CCT8 T-complex protein 1 subunit theta, Felis catus

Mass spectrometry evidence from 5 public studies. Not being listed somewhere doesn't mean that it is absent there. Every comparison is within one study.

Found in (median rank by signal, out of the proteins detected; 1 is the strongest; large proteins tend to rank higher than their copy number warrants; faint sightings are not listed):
  oocytes  rank 130 of 3200 (1 study)
  renal cortex  rank 130 of 2600 (1 study)
  renal medulla  rank 150 of 2400 (1 study)
  brain  rank 160 of 1300 (1 study)
  blood serum  rank 670 of 1600 (1 study)
  skeletal muscle  rank 1000 of 2100 (1 study)
  connective tissue  rank 1200 of 1800 (1 study)